# HGSNAT – Heparan-alpha-glucosaminide N-acetyltransferase in Homo sapiens

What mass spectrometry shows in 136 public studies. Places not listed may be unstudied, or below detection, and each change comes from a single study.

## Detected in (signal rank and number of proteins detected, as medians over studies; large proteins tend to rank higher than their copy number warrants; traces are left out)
- hepatic stellate cells — rank 1500 of 6400 (1 study)
- iPSC-derived macrophages — rank 1800 of 9100 (1 study)
- HEK293 Flp-In cells — rank 1800 of 8400 (1 study)
- pheochromocytoma cells — rank 1400 of 3600 (1 study)
- cultured adipocytes — rank 2000 of 6000 (1 study)
- iPSC-derived microglia — rank 1900 of 5000 (2 studies, 1600 to 2100)
- liver sinusoidal endothelial cells — rank 2300 of 6800 (1 study)
- 3D bone model — rank 1600 of 3300 (1 study)
- mesenchymal stem cells — rank 1500 of 2700 (1 study)
- IMR-90 cells — rank 2700 of 7500 (1 study)
- skin fibroblasts — rank 2300 of 5000 (2 studies)
- skin — rank 2500 of 5300 (2 studies, 1400 to 3700)
- dermal fibroblasts — rank 3000 of 7500 (2 studies, 2800 to 3200)
- soleus muscle — rank 2700 of 5800 (1 study)
- microglia — rank 3100 of 7200 (1 study)
- iPSC-derived astrocytes — rank 3000 of 6900 (2 studies, 3000 to 3100)
- T-REx-293 cells — rank 3500 of 8900 (1 study)
- cholangiocytes — rank 3300 of 7500 (1 study)
- hepatocytes — rank 2800 of 5100 (1 study)
- endothelial colony forming cells — rank 3600 of 8300 (1 study)
- temporal artery — rank 2500 of 4200 (1 study)
- THP-1 cells — rank 2700 of 4800 (5 studies, 1600 to 4000)
- blood neutrophils — rank 2500 of 4000 (7 studies, 1500 to 2900)
- THP-1 macrophages — rank 3100 of 5500 (3 studies, 2400 to 3600)
- bone marrow mesenchymal stromal cells — rank 3000 of 4800 (2 studies, 2300 to 3800)
- granulosa cells — rank 3400 of 5700 (1 study)
- MV4-11 cells — rank 4000 of 7400 (3 studies, 3700 to 4000)
- synovial fibroblasts — rank 3600 of 6000 (1 study)
- thoracic aorta — rank 3900 of 6800 (1 study)
- MCF10A cells — rank 4000 of 7200 (3 studies, 3800 to 4800)
- cardiac endothelial cells — rank 4400 of 8400 (1 study)
- valve interstitial cells — rank 4300 of 7600 (1 study)
- liver endothelial cells — rank 4600 of 8400 (1 study)
- skeletal muscle — rank 3600 of 5100 (1 study)
- hESC-derived organoids — rank 4200 of 7200 (1 study)
- anterior lens capsule — rank 3700 of 5500 (1 study)
- proximal tubular epithelial cells — rank 4100 of 6400 (1 study)
- DAOY cells — rank 4300 of 7000 (1 study)
- SH-SY5Y cells — rank 4600 of 8000 (4 studies, 2900 to 4900)
- kidney — rank 4100 of 6400 (1 study)
- HUVEC — rank 4900 of 8900 (2 studies, 4500 to 5200)
- CD4+ T cells — rank 4500 of 7700 (1 study)
- iPSC-derived endothelial cells — rank 4300 of 6700 (1 study)
- Mast97 cells — rank 4900 of 8700 (1 study)
- kidney endothelial cells — rank 4800 of 8500 (1 study)
- aortic endothelial cells — rank 4900 of 8600 (1 study)
- leukemic stem/progenitor cells — rank 4700 of 7800 (1 study)
- MAST109 cells — rank 4900 of 8700 (1 study)
- Flp-In T-REx 293 cells — rank 4800 of 8300 (1 study)
- lung endothelial cells — rank 4900 of 8500 (1 study)
- MDA-MB-231 cells — rank 4400 of 6800 (2 studies, 2900 to 5900)
- HEK293 cells — rank 4800 of 8100 (3 studies, 4600 to 5400)
- A549-ACE2 cells — rank 4300 of 6300 (1 study)
- placenta barrier model — rank 4500 of 7000 (1 study)
- OV231 cells — rank 4600 of 7200 (1 study)
- A549 cells — rank 4900 of 8000 (6 studies, 3200 to 5400)
- kidney tubular epithelial cells — rank 5300 of 9200 (1 study)
- A549-ACE2 cells (Homo sapiens with Severe acute respiratory syndrome coronavirus 2) — rank 4400 of 6300 (1 study)
- Merkel cell carcinoma xenograft tumor (Homo sapiens with Mus musculus) — rank 5700 of 11000 (1 study)
- BE(2)-C cells — rank 4800 of 7400 (1 study)
- blood outgrowth endothelial cells — rank 5100 of 8300 (1 study)
- Huh7 cells (Homo sapiens with MERS coronavirus) — rank 4700 of 6900 (1 study)
- brain endothelial cells — rank 5200 of 8500 (1 study)
- mobilized peripheral blood CD34+ cells — rank 5200 of 8300 (1 study)
- Huh7 cells — rank 5900 of 10000 (2 studies, 4900 to 6800)
- iPSC-derived neurons — rank 5100 of 7600 (2 studies, 4300 to 5800)
- osteoblasts — rank 4900 of 7100 (1 study)
- KCNR cells — rank 5500 of 8700 (1 study)
- 1BR3-hTERT cells — rank 5100 of 7400 (1 study)
- lentoid bodies — rank 5600 of 8700 (1 study)
- MIA PaCa-2 cells — rank 6000 of 8600 (1 study)

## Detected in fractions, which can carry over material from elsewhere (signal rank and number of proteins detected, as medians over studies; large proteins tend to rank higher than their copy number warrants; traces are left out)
- A549 cells, late endosomes (Homo sapiens with Influenza A virus) — rank 250 of 7200 (1 study)
- A549 cells, early endosomes (Homo sapiens with Influenza A virus) — rank 1200 of 7400 (1 study)
- IMR-90 cells, insoluble fraction — rank 1300 of 7300 (1 study)
- IMR-90 cells, soluble fraction — rank 1500 of 7100 (1 study)
- engineered vascular tissue, soluble extract — rank 2400 of 8100 (1 study)

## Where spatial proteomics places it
- Golgi apparatus, including endosome and lysosome — HCC827 cells, MCF7 cells, NCI-H322 cells, U251 cells
- lysosome — HEK293 cells, SGBS adipocytes, SGBS preadipocytes

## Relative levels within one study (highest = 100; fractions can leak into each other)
- thyroid cancer cells 100, biliary tract cancer cell lines 59, pleura cancer cell lines 57, pancreas cancer cell lines 54, down to haematopoietic and lymphoid cancer cell lines 21
- HCC1187 cells 100, HCC1569 cells 85, BT-549 cells 82, HCC1937 cells 60, down to HCC70 cells 28
- SUM149PT cells 100, HCC1419 cells 99, MDA-MB-157 cells 98, T47D cells 96, down to MCF7 cells 49
- COG-LL-355h cells 100, MOLT-13 cells 57, TMD5 cells 47, MOLT-14 cells 45, down to NALL-1 cells 11
- MOLM-16 cells 100, NOMO-1 cells 60, K562 cells 29
- fractions of MDA-MB-231 cells: small extracellular vesicles 100, large extracellular vesicles 35, blebbisomes 31, motile vesicles 31

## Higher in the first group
- 6 Gy irradiation (48 h) vs untreated, in PBRM1 knockout cells — human 1BR3-hTERT immortalized fibroblasts — 1.6-fold (n=2)
- cisplatin vs dimethylformamide vehicle — human A549 lung carcinoma cells — 2.6-fold (n=5)
- osteogenic induction for 14 days vs growth medium (day 0), mock control cells — human ASC/TERT1 adipose-derived mesenchymal stem cells carrying an empty vector — 1.5-fold (n=3)
- conversion into adipocyte-like cells vs non-converted fibroblasts — normal human dermal fibroblasts cultured in vitro — 2.3-fold (n=6)
- 14 days of differentiation (PBS) vs undifferentiated — human neural stem cells differentiated in culture for 14 days vs human neural stem cells in culture — 1.5-fold (n=3)
- embryoid body differentiation vs undifferentiated stem cells — embryoid bodies differentiated from human HS980 embryonic stem cells vs human HS980 embryonic stem cells — 1.4-fold (n=3)
- late basophilic stage vs proerythroblast/early basophilic stage — FACS-sorted erythroid cells from in vitro differentiation of human CD34+ hematopoietic stem and progenitor cells — 1.7-fold (n=4)
- doxycycline-induced SPG7 E409Q vs uninduced (DMSO) — human HEK cells with inducible His-tagged SPG7 — 1.7-fold (n=5)
- ATPAF1, ATPAF2 and FMC1 triple knockout vs wild type — mitoplasts from human HEK293 cells — 2.3-fold (n=2)
- replicative senescent vs proliferative — NP-40-insoluble fraction of human IMR90 lung fibroblasts — 1.6-fold (n=4)
- replicative senescent vs proliferative, both ATP-supplemented — NP-40-insoluble fraction of human IMR90 lung fibroblasts — 2.1-fold (n=4)
- replicative senescent vs proliferative — NP-40-soluble fraction of human IMR90 lung fibroblasts — 1.6-fold (n=4)
- replicative senescent vs proliferative, both ATP-supplemented — NP-40-soluble fraction of human IMR90 lung fibroblasts — 1.6-fold (n=4)
- replicative senescent vs proliferative — total lysate of human IMR90 lung fibroblasts — 1.7-fold (n=4)
- serum starvation (0.01% FBS, 1 day) vs complete medium — proliferative early-passage human IMR90 lung fibroblasts — 1.5-fold (n=3)
- induced hepatocytes vs iPSCs, both control — induced hepatocytes differentiated from human iPSCs in culture vs human induced pluripotent stem cells — quantified only in iHep control (n=5)
- Ngn2-induced neurons (18 days) vs hiPSCs — human hiPSC-derived Ngn2-induced neurons vs human hiPSCs — 15-fold (n=2)
- day 1 vs day 0 of neuronal differentiation — H9 human embryonic stem cells differentiating into induced neurons by NGN2 induction — 2.1-fold (n=2)
- day 2 vs day 0 of neuronal differentiation — H9 human embryonic stem cells differentiating into induced neurons by NGN2 induction — 3.9-fold (n=2)
- day 4 vs day 0 of neuronal differentiation — H9 human embryonic stem cells differentiating into induced neurons by NGN2 induction — 5.2-fold (n=2)
- day 6 vs day 0 of neuronal differentiation — H9 human embryonic stem cells differentiating into induced neurons by NGN2 induction — 6.8-fold (n=2); this study has 3 more such comparisons
- iPSC-derived endothelial cells (day 21) vs undifferentiated iPSCs — human iPSC-derived endothelial cells vs human induced pluripotent stem cells — quantified only in iEC (n=3)
- day 17 of differentiation vs day 0 — human induced pluripotent stem cells differentiated into keratinocytes in culture — quantified only in Day 17 (n=5)
- day 3 of neuronal differentiation vs undifferentiated iPSCs — human KOLF2.1J iPSCs differentiated into neurons in culture — quantified only in day 3 (n=5)
- day 7 of neuronal differentiation vs undifferentiated iPSCs — human KOLF2.1J iPSCs differentiated into neurons in culture — quantified only in day 7 (n=5)
- day 10 of neuronal differentiation vs undifferentiated iPSCs — human KOLF2.1J iPSCs differentiated into neurons in culture — quantified only in day 10 (n=5)
- day 14 of neuronal differentiation vs undifferentiated iPSCs — human KOLF2.1J iPSCs differentiated into neurons in culture — quantified only in day 14 (n=5)
- day 21 of neuronal differentiation vs undifferentiated iPSCs — human KOLF2.1J iPSCs differentiated into neurons in culture — quantified only in day 21 (n=5)
- day 4 of differentiation vs day 0 iPSCs — human Ff-I01 iPSCs differentiated into hepatocyte-like cells in 2D culture — 1.7-fold (n=2)
- day 7 of differentiation vs day 0 iPSCs — human Ff-I01 iPSCs differentiated into hepatocyte-like cells in 2D culture — 3.2-fold (n=3)
- day 9 of differentiation vs day 0 iPSCs — human Ff-I01 iPSCs differentiated into hepatocyte-like cells in 2D culture — 5.5-fold (n=3)
- day 11 of differentiation vs day 0 iPSCs — human Ff-I01 iPSCs differentiated into hepatocyte-like cells in 2D culture — 8-fold (n=3); this study has 3 more such comparisons
- 10 nM R1881 vs ethanol vehicle — human LNCaP cells grown in charcoal-stripped serum medium — 1.6-fold (n=3)
- cisplatin-resistant vs cisplatin-sensitive — human MDA-MB-231 triple-negative breast cancer cells — 2-fold (n=3)
- cisplatin-resistant vs cisplatin-sensitive — human MDA-MB-231 triple-negative breast cancer cells — 2.1-fold (n=3)
- palbociclib (7 days) vs DMSO, in serum-containing medium — human MDA-MB-231 breast cancer cells — 2.5-fold (n=2)
- palbociclib (7 days) vs DMSO, serum-free medium for the last 24 h — human MDA-MB-231 breast cancer cells — 2-fold (n=3)
- ALKAL2 with lorlatinib vs ALKAL2 alone, 24 h — human NB1 neuroblastoma cells — 1.7-fold (n=2)
- RMC-7977 (168 h) vs DMSO — human PANC-1 pancreatic cancer cells — 5.2-fold (n=3)
- miR-143 mimic vs scrambled control miRNA — primary human retinal endothelial cells — 2.1-fold (n=4)
- differentiated vs undifferentiated, wild type — human SH-SY5Y neuroblastoma cells — 4.1-fold (n=3)
- differentiation for 10 days vs undifferentiated, wild type — human SH-SY5Y neuroblastoma cells — 1.7-fold (n=3)
- hypoxia vs normoxia, both at pH 7.4 — human SW1222 colorectal cancer cells — 2.2-fold (n=3)
- PMA-differentiated M0 macrophages vs undifferentiated THP-1 monocytes — PMA-differentiated human THP-1 macrophages vs human THP-1 cells — 1.6-fold (n=3)
- aging vs control — human WI-38 fibroblast cells — 2.6-fold

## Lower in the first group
- influenza A virus infection (18 h) vs mock — human A549 cells — 1.8-fold (n=3)
- LPS (24 h) vs untreated — differentiated polarized monolayers of human ARPE-19 cells — 1.4-fold (n=3)
- alpha variant SARS-CoV-2 (3 days) vs not infected — human Calu-3 lung adenocarcinoma cells — 1.3-fold (n=3)
- ancestral SARS-CoV-2 (7 days) vs not infected — human Calu-3 lung adenocarcinoma cells — 1.4-fold (n=3)
- STBD1 siRNA knockdown vs control siRNA — human clear cell renal cell carcinoma (ccRCC) cell line cells — 1.6-fold (n=3)
- chronic heat stress 39 °C for 4 days vs 37 °C, Hsp90β knockout — human HEK293T cells — 2.1-fold (n=3)
- HNF4A DNA-binding domain deletion vs wild type, at day 16 — immature hepatocytes (day 16 of differentiation) derived from human embryonic stem cells — 1.8-fold (n=4)
- diclofenac vs DMSO vehicle — human HepG2 hepatoma cells — 1.7-fold (n=3)
- iPSC 201B7 vs parental dermal fibroblasts — human induced pluripotent stem cells 201B7 vs human dermal fibroblasts HDF1388 in culture — quantified only in Fibroblasts (n=3)
- large cell neuroendocrine carcinoma vs adenocarcinoma — early-stage non-small cell lung cancer tumours — 1.4-fold (n=10)
- MDA-MB-231 triple-negative breast cancer cells vs non-tumorigenic MCF-10A cells — human MDA-MB-231 breast cancer cells vs human MCF-10A breast epithelial cells — 2.3-fold (n=9)
- IFN-γ (48 h) vs no IFN-γ, both with negative control siRNA — human NCI-H1944 lung adenocarcinoma cells — 1.3-fold (n=3)
- JNJ-64619178 plus indisulam (96 h) vs DMSO — human PSN1 pancreatic cancer cells — 3.8-fold (n=8)
- day 18 vs day 0 of neuronal induction, 2D culture — human ReNcell neural stem cells differentiated into neurons — 2-fold (n=2)
- day 8 vs day 0 of neuronal induction, 3D culture — human ReNcell neural stem cells differentiated into neurons — 1.8-fold (n=2)
- day 18 vs day 0 of neuronal induction, 3D culture — human ReNcell neural stem cells differentiated into neurons — 2.6-fold (n=2)
- 48 h after enzymatic dissociation vs undissociated monolayer — human induced pluripotent stem cell-derived retinal pigment epithelium monolayers — 1.4-fold (n=3)

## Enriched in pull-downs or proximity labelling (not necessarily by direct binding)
- galectin-9 IP vs isotype IgG IP — anti-galectin-9 immunoprecipitates from human monocyte-derived dendritic cells vs anti-IgG isotype control immunoprecipitates from human monocyte-derived dendritic cells — quantified only in Gal9 IP (n=3)

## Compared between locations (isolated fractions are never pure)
- late vs early endosomes, infected without amphotericin B — Homo sapiens A549 cells — 7.9-fold higher (n=3)
- membrane/organelle fraction vs cytosol, resting cells — Homo sapiens CD4+ T cells — 2.4-fold higher (n=3)
- isolated cerebral vessels vs bulk cortical tissue — cortical brain tissue of healthy adult humans — 4.8-fold higher (n=4)
- nuclear vs cytoplasmic fraction, mock-infected — Homo sapiens foreskin fibroblasts — 3.1-fold higher (n=3)
- hepatic stellate cells vs hepatocytes — Homo sapiens — 4.3-fold higher (n=3)
- MoVes vs small EVs — extracellular vesicles from human MDA-MB-231 breast cancer cells — 3.1-fold lower (n=3)

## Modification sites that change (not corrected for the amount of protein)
- S243 phosphorylation (Q68CP4): 10% serum (10 min) vs untreated — human cardiac myocytes (HCM) in culture — 3.1-fold higher (n=4)
- S243 phosphorylation (Q68CP4): M2a (M-CSF, then IL-4 and IL-13) vs M1 (GM-CSF, then LPS and IFN-γ) — primary human monocyte-derived macrophages differentiated in vitro from blood CD14+ monocytes — 7.7-fold lower (n=4)
- S243 phosphorylation (Q68CP4): SCF (30 min) vs untreated — human skin-derived mast cells cultured from skin — 2.6-fold higher (n=3)
- S243 phosphorylation (Q68CP4): SCF (30 min) vs untreated — human skin-derived mast cells cultured from foreskin tissue — 2.6-fold higher (n=3)
- S245 phosphorylation (Q68CP4): 10% serum (10 min) vs untreated — human cardiac myocytes (HCM) in culture — 27-fold lower (n=4)